glnA, Glutamine synthetase in Mycolicibacterium smegmatis

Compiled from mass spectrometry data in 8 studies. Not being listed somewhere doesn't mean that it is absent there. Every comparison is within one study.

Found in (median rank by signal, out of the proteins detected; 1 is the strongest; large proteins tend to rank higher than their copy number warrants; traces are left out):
cultured cells  rank 25 of 2800 (7 studies, 1 to 700)

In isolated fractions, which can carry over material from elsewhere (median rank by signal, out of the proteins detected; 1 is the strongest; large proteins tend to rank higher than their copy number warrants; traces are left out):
cultured cells, ribosomes  rank 19 of 3100 (1 study)
cultured cells, soluble fraction  rank 49 of 1600 (1 study)